Ras-interacting protein 1 (Rasip1), Rattus norvegicus

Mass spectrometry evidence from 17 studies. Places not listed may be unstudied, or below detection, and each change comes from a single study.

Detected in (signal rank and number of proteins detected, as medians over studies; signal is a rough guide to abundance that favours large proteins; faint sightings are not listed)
- lung [no. 990 of 7600 (2 studies, 800 to 1200)]
- glomerulus [no. 1100 of 6200 (1 study)]
- kidney tubules [no. 1700 of 5900 (1 study)]
- heart left ventricle [no. 1900 of 3600 (2 studies, 1900 to 2000)]
- heart [no. 2500 of 5500 (4 studies, 1500 to 2900)]
- kidney [no. 2900 of 7300 (3 studies, 2800 to 4600)]
- left ventricle [no. 2600 of 5400 (1 study)]
- right ventricle [no. 2700 of 5300 (1 study)]
- spinal cord [no. 3100 of 6900 (2 studies, 1900 to 4200)]
- skeletal muscle [no. 2300 of 3400 (1 study)]
- right atrium [no. 3000 of 5700 (1 study)]
- left atrium [no. 3000 of 5600 (1 study)]
- liver [no. 3200 of 5900 (2 studies, 2600 to 3800)]
- primitive heart tube [no. 3500 of 7100 (1 study)]
- hippocampus [no. 4700 of 8500 (2 studies, 3300 to 6100)]

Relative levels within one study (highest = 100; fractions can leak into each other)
- lung 100, skeletal muscle 23, kidney 19, testis 2

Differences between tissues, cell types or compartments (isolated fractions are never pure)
- Rattus norvegicus | lung vs kidney | 4.9-fold higher (n=4)
- Rattus norvegicus | testis vs kidney | 6.2-fold lower (n=4)